## Proteins recovered from Atlantic salmon foodcrust after the first cooking event in a ceramic vessel

Atlantic salmon (Salmo salar) flesh was cooked with water in a replica low-fired ceramic pot, and the charred residue adhering to the vessel wall was sampled after the first cooking event. Proteins were extracted and identified against the salmon reference proteome. The experiment tests how proteins surviving in cooking residues relate to the food that produced them, as a guide for archaeological residue analysis.

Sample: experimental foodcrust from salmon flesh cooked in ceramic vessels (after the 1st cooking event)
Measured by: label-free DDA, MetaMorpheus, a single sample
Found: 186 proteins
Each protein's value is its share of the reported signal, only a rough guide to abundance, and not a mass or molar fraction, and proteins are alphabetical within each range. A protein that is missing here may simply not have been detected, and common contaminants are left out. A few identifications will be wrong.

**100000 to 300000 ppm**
gene name	protein
LOC100194636	phosphopyruvate hydratase
pk	Pyruvate kinase
PRVB1	Parvalbumin

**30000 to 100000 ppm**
gene name	protein name
G3P	Glyceraldehyde-3-phosphate dehydrogenase
ldha	L-lactate dehydrogenase
LOC100194624	Fructose-bisphosphate aldolase
LOC100196671	phosphopyruvate hydratase

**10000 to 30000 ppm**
gene	name
ckm1	creatine kinase
LOC100136569	fast myotomal muscle troponin-I isoform X1
LOC106563660	Alpha-1,4 glucan phosphorylase
LOC106573043	L-lactate dehydrogenase
mlc-2	Myosin regulatory light chain 2

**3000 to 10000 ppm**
gene name	description
ckm2	creatine kinase
fbp2	fructose-bisphosphatase
LOC100136539	Glycerol-3-phosphate dehydrogenase
LOC100194623	Fructose-bisphosphate aldolase
LOC100194641	Malate dehydrogenase
pygma	Alpha-1,4 glucan phosphorylase
TNNC2	Troponin C, skeletal muscle

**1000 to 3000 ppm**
gene name	name
ckmt2	creatine kinase
ENOA	phosphopyruvate hydratase
fabp3	Muscle fatty acid binding protein
KAD	Adenylate kinase isoenzyme 1
LOC100194559	Myosin binding protein H-like
LOC100194644	Phosphoglycerate mutase
LOC100196679	ATP synthase subunit beta
LOC100286406	collagen alpha-1(I) chain
LOC106587214	Pyruvate kinase
LOC106588939	collagen alpha-2(I) chain isoform X1
LOC106589632	collagen alpha-1(I) chain-like
LOC106600852	collagen alpha-1(I) chain-like
LOC106610502	collagen alpha-1(I) chain-like
nme1	Nucleoside diphosphate kinase
park7	protein deglycase
Parvalbumin	Parvalbumin beta 2
pdlim7	Enigma LIM domain protein-like
SOD1	Superoxide dismutase
ubb	polyubiquitin-B

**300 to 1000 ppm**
gene	protein
ALDR	Aldose reductase
CALM	Calmodulin
glo1	Lactoylglutathione lyase
hspa8	Heat shock cognate 70 kDa protein
LOC100136357	fast myotomal muscle troponin-T
LOC100136571	Troponin-I isoform 3
LOC100194640	Isocitrate dehydrogenase
LOC100194642	Myosin, light polypeptide 3-1
LOC100194645	Phosphoglycerate mutase
LOC100194662	Myosin light chain 1-1
LOC106570460	collagen alpha-2(I) chain isoform X2
LOC106572076	myosin-7B isoform X2
LOC106575818	Myosin light chain 3, skeletal muscle isoform
LOC106582467	Cytochrome C
mif	Macrophage migration inhibitory factor
NDKA	Nucleoside diphosphate kinase
pgk1	Phosphoglycerate kinase
tpm1	Fast myotomal muscle tropomyosin
trf	Serotransferrin

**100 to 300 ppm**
gene name	name
AATM	Aspartate aminotransferase
acp1	Low molecular weight phosphotyrosine protein phosphatase
ahcy	Adenosylhomocysteinase
AL7A1	aldehyde dehydrogenase (NAD(+))
ampd1	AMP deaminase
bhmt	Betaine-homocysteine methyltransferase
DOPD	D-dopachrome decarboxylase
FABPH	Fatty acid-binding protein, heart
FABPI	Fatty acid-binding protein, intestinal
GSTP1	Glutathione S-transferase
hsp70-3	Heat shock protein 70 isoform 3
IDHP	Isocitrate dehydrogenase
LOC100136404	Glutamate dehydrogenase
LOC100194572	phosphoglucomutase (alpha-D-glucose-1,6-bisphosphate-dependent)
LOC106560477	phosphoglucomutase (alpha-D-glucose-1,6-bisphosphate-dependent)
LOC106560589	histidine-rich glycoprotein-like
LOC106561692	filamin-C-like isoform X1
LOC106565515	ATP-dependent 6-phosphofructokinase
LOC106568643	muscle-related coiled-coil protein-like
LOC106581666	collagen alpha-3(VI) chain-like isoform X5
LOC106582275	titin-like
LOC106587569	Glucose-6-phosphate isomerase
LOC106587952	Proteasome subunit beta
LOC106589818	myomesin-2-like isoform X2
LOC106590208	Carbonic anhydrase
LOC106595495	complement C3
LOC106599117	Glycogen debranching enzyme
LOC106608112	alpha-1-antitrypsin homolog
LOC106612511	myomesin-2-like
pbp	Phosphatidylethanolamine binding protein
pgm1	phosphoglucomutase (alpha-D-glucose-1,6-bisphosphate-dependent)
ppia1	Peptidyl-prolyl cis-trans isomerase
S10I	Protein S100

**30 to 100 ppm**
gene	name
A9A1A	4-trimethylaminobutyraldehyde dehydrogenase
acat1	acetyl-CoA acetyltransferase, mitochondrial
ACBP	Acyl-CoA-binding protein
adssl1	Adenylosuccinate synthetase isozyme 1
alb1	serum albumin 1 precursor
ALDOA	Fructose-bisphosphate aldolase
ANXA1	Annexin
ANXA5	Annexin
ATP5H	ATP synthase subunit d, mitochondrial
ECHB	Trifunctional enzyme subunit beta, mitochondrial
FKB1A	peptidylprolyl isomerase
FKBP3	peptidylprolyl isomerase
HBB1	Hemoglobin subunit beta-1
IF5A1	Eukaryotic translation initiation factor 5A
KBL	2-amino-3-ketobutyrate coenzyme A ligase, mitochondrial
LOC100194528	Myozenin 1-like
LOC100194684	myomesin-2 isoform X1
LOC106565361	phosphopyruvate hydratase
LOC106566023	myosin-binding protein H-like isoform X3
LOC106566383	phosphopyruvate hydratase
LOC106566973	keratin, type II cytoskeletal 8-like
LOC106570595	protein SET-like
LOC106573862	Cystathionine gamma-lyase
LOC106573931	adenomatous polyposis coli protein 2-like
LOC106575321	Hemopexin
LOC106577856	alpha-actinin-3-like
LOC106578695	M-protein, striated muscle-like isoform X1
LOC106580821	Transgelin
LOC106584895	Histone H2A
LOC106586750	Malic enzyme
LOC106598792	alpha-2-HS-glycoprotein-like
LOC106600892	Adenylosuccinate lyase
LOC106602033	cofilin-2-like
LOC106607642	creatine kinase
LOC106608805	Uncharacterized protein si:ch1073-126c3.2
LOC106608893	alpha-actinin-3-like isoform X1
LOC106611807	Vinculin
myom1b	myomesin-1-like isoform X1
NTF2	Nuclear transport factor 2
p4hb	Protein disulfide-isomerase
pmm2	Phosphomannomutase
pter	Phosphotriesterase-related protein
slc25a4	ADP/ATP translocase
SODM	Superoxide dismutase
TCTP	Translationally-controlled tumor like protein
tnni2	Fast myotomal muscle troponin-I
TYPH	Thymidine phosphorylase

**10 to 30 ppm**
gene	name
C1QBP	Complement component 1 Q subcomponent-binding protein, mitochondrial
capzb	F-actin-capping protein subunit beta
dj-1	protein deglycase
gamt	Guanidinoacetate N-methyltransferase
gapdh	Glyceraldehyde-3-phosphate dehydrogenase
GRP78	78 kDa glucose-regulated protein
isoc1	isochorismatase domain-containing protein 1
LDHB	L-lactate dehydrogenase
LOC100194673	alpha-actinin-3
LOC100380720	F-actin-capping protein subunit alpha
LOC106562343	xaa-Pro dipeptidase-like
LOC106564746	Aminopeptidase
LOC106567354	serine--tRNA ligase
LOC106573748	collagen alpha-1(XII) chain-like isoform X2
LOC106579059	protein ADP-ribosylarginine hydrolase-like
LOC106581053	protein NipSnap homolog 2-like
LOC106583348	Citrate synthase
LOC106583951	Malic enzyme
LOC106594692	leucine-rich repeat-containing protein 20-like isoform X1
LOC106603098	Proteasome subunit beta
lum	lumican isoform X1
MEPD	Thimet oligopeptidase
PPIB	Peptidyl-prolyl cis-trans isomerase
PROF2	Profilin
PSA7	Proteasome subunit alpha type
tmod4	Tropomodulin-4
tnnc	Troponin C fast

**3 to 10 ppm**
gene	protein
DPP3	Dipeptidyl peptidase 3
glo2	hydroxyacylglutathione hydrolase isoform X2
LOC100196652	Calsequestrin
LOC106569067	laminin subunit gamma-1-like
LOC106573597	cold-inducible RNA-binding protein B-like isoform X5
LOC106574536	radixin-like isoform X2
LOC106577953	Calsequestrin
LOC106586369	60 kDa heat shock protein, mitochondrial
LOC106588296	cytosolic non-specific dipeptidase-like
LOC106600884	Sulfurtransferase
LOC106603853	heat shock 70 kDa protein 4-like
LOC106610810	Polyadenylate-binding protein
macrod1	MACRO domain-containing protein 1 isoform X2
PSA5	Proteasome subunit alpha type

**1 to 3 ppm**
gene	name
LOC106573065	Rab GDP dissociation inhibitor
LOC106582155	collagen alpha-1(XXVIII) chain-like
LOC106600402	peroxiredoxin-1-like
LOC106608436	inorganic diphosphatase
LOC106612786	glyoxalase domain-containing protein 4-like
ppa1	inorganic diphosphatase
TPIS	Triosephosphate isomerase

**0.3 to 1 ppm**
gene name	name
LOC106572481	ubiquitin-conjugating enzyme E2 variant 1 isoform X1

Soluble sarcoplasmic proteins of fish white muscle dominate: glycolytic enzymes such as enolase, pyruvate kinase, aldolase, GAPDH and lactate dehydrogenase, together with the calcium-binding allergen parvalbumin and creatine kinase. Type I collagen chains from connective tissue appear at lower levels, and myosin heavy chain ranks far down despite being abundant in raw muscle.